## Lysozyme-like protein 4 (Lyzl4) in Rattus norvegicus

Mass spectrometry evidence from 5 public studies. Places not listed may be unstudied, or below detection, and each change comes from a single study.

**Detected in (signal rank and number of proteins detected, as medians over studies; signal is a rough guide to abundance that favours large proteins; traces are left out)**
  spermatocytes: no. 1700 of 4300 (1 study)
  spermatids: no. 1800 of 4200 (1 study)
  testis: no. 1500 of 3000 (4 studies, 1200 to 1800)

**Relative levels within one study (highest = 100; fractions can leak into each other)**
  testis 100

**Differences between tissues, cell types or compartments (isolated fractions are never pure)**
  testis vs liver, both fresh frozen [Rattus norvegicus]: quantified only in testis frozen (n=4)
  testis vs kidney [Rattus norvegicus]: quantified only in testis (n=4)